## POL32 – DNA polymerase delta subunit 3 in Saccharomyces cerevisiae

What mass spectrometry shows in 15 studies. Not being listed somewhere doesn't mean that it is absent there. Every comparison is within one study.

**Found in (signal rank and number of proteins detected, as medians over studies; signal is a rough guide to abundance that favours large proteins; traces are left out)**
  cultured cells	#2600 of 4000 (11 studies, middle half 1700 to 2700)

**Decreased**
  2 h glycerol at 37°C vs glucose, wild type, in Saccharomyces cerevisiae BY4741 cells: 1.5× (n=4)

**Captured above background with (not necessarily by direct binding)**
  Prp43-TAP pull-down vs untagged control pull-down, in TAP pull-downs from Saccharomyces cerevisiae BY4741 cells grown in YPD: 5.4× (n=4)

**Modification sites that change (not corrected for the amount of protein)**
  S230 phosphorylation (P47110): starvation vs exponential growth, in Saccharomyces cerevisiae BY4741 cells: 2.5× higher (n=2)
  S290 phosphorylation (P47110): nitrogen starvation vs exponential growth, wild type, in Saccharomyces cerevisiae wild-type cells grown in synthetic dextrose complete medium: 1.7× lower (n=6)
  S306 phosphorylation (P47110): nocodazole mitotic arrest (90 min) vs early S-phase (30 min) after release from G1, in W303 Saccharomyces cerevisiae cells synchronized in G1 with alpha factor and released: 1.7× higher (n=3)
  S313 phosphorylation (P47110): nitrogen starvation vs exponential growth, wild type, in Saccharomyces cerevisiae wild-type cells grown in synthetic dextrose complete medium: 1.7× higher (n=6)
  S321 phosphorylation (P47110): nitrogen starvation vs exponential growth, wild type, in Saccharomyces cerevisiae wild-type cells grown in synthetic dextrose complete medium: 1.9× lower (n=6)
  S322 phosphorylation (P47110): nitrogen starvation vs exponential growth, wild type, in Saccharomyces cerevisiae wild-type cells grown in synthetic dextrose complete medium: 2× lower (n=6)
  T307 phosphorylation (P47110): nocodazole mitotic arrest (90 min) vs early S-phase (30 min) after release from G1, in W303 Saccharomyces cerevisiae cells synchronized in G1 with alpha factor and released: 1.4× higher (n=3)